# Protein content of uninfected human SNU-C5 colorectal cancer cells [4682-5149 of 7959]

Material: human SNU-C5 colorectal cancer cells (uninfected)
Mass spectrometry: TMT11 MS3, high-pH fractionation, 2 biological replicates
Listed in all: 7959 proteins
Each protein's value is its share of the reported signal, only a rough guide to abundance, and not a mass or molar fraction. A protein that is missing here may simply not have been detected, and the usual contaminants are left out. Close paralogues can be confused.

NME3: 27 ppm; NIT1: 27 ppm; AKT1S1: 27 ppm; AK6: 27 ppm; MLF2: 27 ppm; ABCB10: 27 ppm; DDHD1: 27 ppm; CBR4: 27 ppm; FEM1B: 27 ppm; VPS13A: 27 ppm; ALKBH3: 27 ppm; HRAS: 27 ppm; TVP23C: 27 ppm; SAMD4B: 27 ppm; INIP: 27 ppm; DNLZ: 27 ppm; MAPKAPK2: 27 ppm.
RAB5IF: 27 ppm; ANAPC4: 27 ppm; TNFAIP2: 27 ppm; RIOK3: 27 ppm; GNA12: 27 ppm; RPAP2: 27 ppm; ITPKC: 27 ppm; PTPRA: 27 ppm; CRLF3: 27 ppm; FOCAD: 27 ppm; PTCD2: 27 ppm; R3HCC1: 27 ppm; POMGNT2: 27 ppm; GINS2: 27 ppm; CLDND1: 27 ppm; SPCS1: 27 ppm; PCBP3: 27 ppm.
ALAD: 27 ppm; RPP40: 27 ppm; GATB: 27 ppm; RRAGC: 26 ppm; MANBA: 26 ppm; FGD6: 26 ppm; UBE2G2: 26 ppm; KNTC1: 26 ppm; HS1BP3: 26 ppm; LYRM4: 26 ppm; SPRYD7: 26 ppm; ISG20: 26 ppm; STX4: 26 ppm; CEMIP2: 26 ppm; DAGLB: 26 ppm; CHAC2: 26 ppm; CASP7: 26 ppm.
CEP97: 26 ppm; GPRIN1: 26 ppm; S100A3: 26 ppm; TDP1: 26 ppm; TADA3: 26 ppm; SLC35A2: 26 ppm; H3-3A: 26 ppm; BRF1: 26 ppm; KCNAB2: 26 ppm; JAK1: 26 ppm; SENP1: 26 ppm; NCOA7: 26 ppm; MYO18B: 26 ppm; AP1S2: 26 ppm; TMED3: 26 ppm; MTCH1: 26 ppm; PRMT7: 26 ppm.
METTL5: 26 ppm; AKT2: 26 ppm; CTNNBIP1: 26 ppm; CDS1: 26 ppm; TANGO6: 26 ppm; SELENOM: 26 ppm; DTNBP1: 26 ppm; TSSC4: 26 ppm; ZMYND11: 26 ppm; CUSTOS: 26 ppm; TRAPPC2L: 26 ppm; NAA16: 26 ppm; STK32C: 26 ppm; TAOK2: 26 ppm; P3H1: 26 ppm; ZNF592: 26 ppm; UQCR10: 26 ppm.
FPGS: 26 ppm; ALAS1: 26 ppm; BNIP1: 26 ppm; NDUFA3: 25 ppm; SUPT7L: 25 ppm; UNC93B1: 25 ppm, seen in 1 of 2; IRS1: 25 ppm; TINAGL1: 25 ppm; RAB8B: 25 ppm; SERINC1: 25 ppm; CRIM1: 25 ppm; CAMK2D: 25 ppm; MIA2: 25 ppm; CORO2B: 25 ppm; SDR16C5: 25 ppm; UBE2E1: 25 ppm; INO80C: 25 ppm.
RAF1: 25 ppm; RAB20: 25 ppm; RNF123: 25 ppm; POP7: 25 ppm; HOMER1: 25 ppm; COPRS: 25 ppm; GPC1: 25 ppm; SYK: 25 ppm; HAUS8: 25 ppm; DYRK1A: 25 ppm; RAD51: 25 ppm; ODF2: 25 ppm; CFAP36: 25 ppm; BCL2L12: 25 ppm; HDAC3: 25 ppm; BRPF1: 25 ppm; ITM2C: 25 ppm.
NECTIN2: 25 ppm; SQLE: 25 ppm; TXNRD2: 25 ppm; ASDURF: 25 ppm; HMG20A: 25 ppm; USP1: 25 ppm; RMC1: 25 ppm; OXSM: 25 ppm; RTTN: 25 ppm, seen in 1 of 2; CCDC97: 25 ppm; COQ6: 25 ppm; MSMO1: 25 ppm; CD81: 25 ppm; AIF1L: 25 ppm; RPS27: 25 ppm; WASH2P: 25 ppm; TTC5: 25 ppm.
USP32: 25 ppm; PHRF1: 25 ppm; BRDT: 25 ppm; CRIP2: 25 ppm; EAPP: 25 ppm; HAUS4: 25 ppm; LRRC8D: 25 ppm; NUFIP1: 25 ppm; ZNF460: 25 ppm; CNOT7: 25 ppm; TADA1: 25 ppm; CAMK1: 24 ppm; ATP5MJ: 24 ppm; NSUN4: 24 ppm; GTPBP3: 24 ppm; HEATR5A: 24 ppm; GUSB: 24 ppm.
MIEN1: 24 ppm; QTRT1: 24 ppm; ITPRIP: 24 ppm; DNAAF2: 24 ppm; PPP1R11: 24 ppm; CDK2AP1: 24 ppm; AHR: 24 ppm; CDC26: 24 ppm; DNAJC14: 24 ppm; ZNF146: 24 ppm; C1D: 24 ppm; GSPT2: 24 ppm; GPR107: 24 ppm; GMEB1: 24 ppm; STX10: 24 ppm; SUPT4H1: 24 ppm; SCRN2: 24 ppm.
CINP: 24 ppm; MED13: 24 ppm; CEP192: 24 ppm; VTI1A: 24 ppm; LRRC41: 24 ppm; CST6: 24 ppm; FOXK2: 24 ppm; ANKRD11: 24 ppm; TMEM181: 24 ppm; SNX15: 24 ppm; MCOLN2: 24 ppm, seen in 1 of 2; MACO1: 24 ppm; NDUFAF7: 24 ppm; ZNF316: 24 ppm; IL1RAP: 24 ppm; SLC7A11: 24 ppm; CTSV: 24 ppm.
MRPS33: 24 ppm; ARAF: 24 ppm; ABL1: 24 ppm; GALT: 24 ppm; ABCC4: 24 ppm; WASHC3: 24 ppm; CHMP1B: 24 ppm; CNOT6: 24 ppm; UBXN6: 24 ppm; MAPRE3: 24 ppm; HDAC7: 24 ppm; CADM4: 24 ppm; FBXO3: 24 ppm; CLN5: 24 ppm; FITM2: 24 ppm; KDM3A: 24 ppm; MARK3: 24 ppm.
IFT81: 24 ppm; MAFF: 23 ppm; COQ8A: 23 ppm; MAP3K2: 23 ppm; DDR1: 23 ppm; AKT1: 23 ppm; CCNE1: 23 ppm; CEP250: 23 ppm; ANKRD22: 23 ppm; CDH3: 23 ppm; RAB5B: 23 ppm; AMDHD2: 23 ppm; SYNE1: 23 ppm, seen in 1 of 2; FZD6: 23 ppm; WASF1: 23 ppm; MTERF3: 23 ppm; MASTL: 23 ppm.
ANO10: 23 ppm; SNX14: 23 ppm; RAB27B: 23 ppm; KAT8: 23 ppm; PYGO2: 23 ppm; CIR1: 23 ppm; PARP2: 23 ppm; PHACTR4: 23 ppm; MARVELD3: 23 ppm; UBE2D1: 23 ppm; WDCP: 23 ppm; DHRS11: 23 ppm; CSNK1G3: 23 ppm; ZNF629: 23 ppm; VANGL1: 23 ppm; NT5C3B: 23 ppm; TAPBPL: 23 ppm.
SLC25A20: 23 ppm; ARL6: 23 ppm; NAV1: 23 ppm; DCUN1D3: 23 ppm; CCDC9: 23 ppm; RAD51AP1: 23 ppm; DROSHA: 23 ppm; ABI2: 23 ppm; CD276: 23 ppm; MTCL1: 23 ppm; GTF3A: 23 ppm; RHOT1: 23 ppm; SLF1: 23 ppm, seen in 1 of 2; ZNF48: 23 ppm; CAMSAP3: 23 ppm; PHYH: 23 ppm; GLB1L2: 23 ppm.
FBXO28: 23 ppm; MCFD2: 23 ppm; ARMC9: 23 ppm; GALK2: 23 ppm; CENPV: 23 ppm; ERCC5: 23 ppm; MTG1: 23 ppm; ATAD5: 23 ppm; TJAP1: 23 ppm; MMAA: 23 ppm; ELMO3: 23 ppm; CDA: 23 ppm; NAT14: 23 ppm; ZBTB11: 23 ppm; PLD2: 23 ppm; STEAP1: 23 ppm; POLE2: 23 ppm.
SLC9A1: 23 ppm; UXT: 23 ppm; PROM1: 23 ppm; MAGED1: 23 ppm; ALG6: 23 ppm; FBXO21: 23 ppm; RNF181: 23 ppm; RAB3B: 23 ppm; UNC119: 22 ppm; C1orf174: 22 ppm; SRD5A3: 22 ppm; YIPF4: 22 ppm; PRDM2: 22 ppm; ING3: 22 ppm; ALG11: 22 ppm; STARD10: 22 ppm; MGAT5: 22 ppm.
MED21: 22 ppm; PLEKHG3: 22 ppm; SHROOM3: 22 ppm; HID1: 22 ppm; UFM1: 22 ppm; CREBBP: 22 ppm; ATN1: 22 ppm; ATPAF1: 22 ppm; PRXL2B: 22 ppm; TIFA: 22 ppm; ATP6V0A2: 22 ppm; DYNLT1: 22 ppm; TIMM22: 22 ppm; WRAP73: 22 ppm; ZKSCAN1: 22 ppm; CYB5R4: 22 ppm; PIP4P1: 22 ppm.
HPSE: 22 ppm; UBAC1: 22 ppm; HINT3: 22 ppm; C9orf72: 22 ppm; SLC6A6: 22 ppm; CMC1: 22 ppm; CD40: 22 ppm; MTMR14: 22 ppm; TMEM65: 22 ppm; PEX11B: 22 ppm; GOLGA1: 22 ppm; BAP1: 22 ppm; RBBP8: 22 ppm; CREB1: 22 ppm; RAP2B: 22 ppm; ADAM15: 22 ppm; CMC4: 22 ppm.
METTL18: 22 ppm; PALD1: 22 ppm; PRAG1: 22 ppm; RAD1: 22 ppm; WDR37: 22 ppm; VPS39: 22 ppm; SIL1: 22 ppm; MRPL21: 21 ppm; MMGT1: 21 ppm; DYNLL2: 21 ppm; CHMP3: 21 ppm; NUDT12: 21 ppm; C19orf47: 21 ppm; UBE2E3: 21 ppm; C15orf40: 21 ppm; ICE1: 21 ppm; ARHGAP27: 21 ppm.
NRF1: 21 ppm; LAMTOR2: 21 ppm; IP6K1: 21 ppm; CRTC3: 21 ppm; RMDN3: 21 ppm; JAGN1: 21 ppm; DENND10: 21 ppm; FAIM: 21 ppm; PHKA2: 21 ppm; ATP2B4: 21 ppm; SMIM20: 21 ppm; TLK1: 21 ppm; ING1: 21 ppm; IFT25: 21 ppm; WASHC2C: 21 ppm; SNX13: 21 ppm; EFR3A: 21 ppm.
POGK: 21 ppm; INO80E: 21 ppm; MED22: 21 ppm; PARL: 21 ppm; CD59: 21 ppm; CAV1: 21 ppm; PFKFB3: 21 ppm; KIFAP3: 21 ppm; TMEM11: 21 ppm; AP1G2: 21 ppm; AP1S3: 21 ppm; TPBG: 21 ppm; TRIM24: 21 ppm; GORASP1: 21 ppm; MINDY3: 21 ppm; RBM4: 21 ppm; ATP13A3: 21 ppm.
C14orf119: 21 ppm; POFUT2: 21 ppm; CYB561: 21 ppm; DNAJC25: 21 ppm; TRIM11: 21 ppm; CHURC1: 21 ppm; PLAU: 21 ppm; TBC1D22B: 21 ppm; UBN1: 21 ppm; TIMM29: 21 ppm; TATDN2: 21 ppm; SLC5A3: 21 ppm; LCP1: 21 ppm; KBTBD11: 21 ppm; RHOC: 21 ppm; UBE2B: 21 ppm; CISD3: 21 ppm.
ZNRF2: 21 ppm; CASKIN2: 21 ppm; BTN2A1: 21 ppm; PI4K2B: 20 ppm; RPL26: 20 ppm; TRIM4: 20 ppm; FNTB: 20 ppm; TGFA: 20 ppm; NOL12: 20 ppm; TNK1: 20 ppm; TTYH3: 20 ppm; NR2C2: 20 ppm; SLCO4A1: 20 ppm; DCP2: 20 ppm; COA1: 20 ppm; CSNK1D: 20 ppm; TBC1D1: 20 ppm.
VPS72: 20 ppm; B4GALT1: 20 ppm; PI4KB: 20 ppm; DCAF11: 20 ppm; SCRN3: 20 ppm; TYW1: 20 ppm; HACD2: 20 ppm; PIEZO1: 20 ppm; TMOD2: 20 ppm; ZFP36L2: 20 ppm; USP33: 20 ppm; SIPA1L1: 20 ppm; ZCCHC3: 20 ppm; AKTIP: 20 ppm; RAVER2: 20 ppm; SLC30A7: 20 ppm; CSNK1E: 20 ppm.
ZKSCAN8: 20 ppm; MRPL54: 20 ppm; SHOC2: 20 ppm; TXNIP: 20 ppm; EMC6: 20 ppm; RSBN1: 20 ppm; MTIF3: 20 ppm; SYNGR2: 20 ppm; IQGAP3: 20 ppm; BORCS5: 20 ppm; NSD1: 20 ppm; ASCC1: 20 ppm; SGSM3: 20 ppm; STAMBPL1: 20 ppm; ISG20L2: 20 ppm; FBP1: 20 ppm; UHRF2: 20 ppm.
RAB27A: 20 ppm; NDUFAF5: 20 ppm; STXBP5: 20 ppm; TOB2: 20 ppm; FARS2: 20 ppm; RAB2B: 20 ppm; GMNN: 20 ppm; KIDINS220: 20 ppm; MPP7: 20 ppm; MAU2: 20 ppm; MRTFA: 20 ppm; USP22: 20 ppm; ARL8B: 20 ppm; CLEC16A: 20 ppm; FRA10AC1: 20 ppm; FAM204A: 20 ppm; PHF23: 20 ppm.
SEPTIN6: 20 ppm; ZFAND2B: 20 ppm; TAF3: 20 ppm; PUM2: 20 ppm; ERRFI1: 19 ppm; ZNF770: 19 ppm; TMBIM6: 19 ppm; SLC4A7: 19 ppm; OSTM1: 19 ppm.